## LDBPK_251300 – Uncharacterized protein in Leishmania donovani [E9BHN4]

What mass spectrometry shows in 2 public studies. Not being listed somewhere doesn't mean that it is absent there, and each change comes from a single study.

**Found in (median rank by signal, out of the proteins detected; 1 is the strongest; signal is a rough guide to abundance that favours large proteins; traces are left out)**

cultured cells: rank 1600 of 5800 (2 studies, 1500 to 1700)
axenic amastigotes: rank 1300 of 2500 (1 study)

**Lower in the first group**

24 h putrescine starvation vs putrescine-supplemented 0 h — Leishmania donovani ornithine decarboxylase deletion (del-odc) promastigotes — 1.8x (n=3)
48 h putrescine starvation vs putrescine-supplemented 0 h — Leishmania donovani ornithine decarboxylase deletion (del-odc) promastigotes — 2.3x (n=3)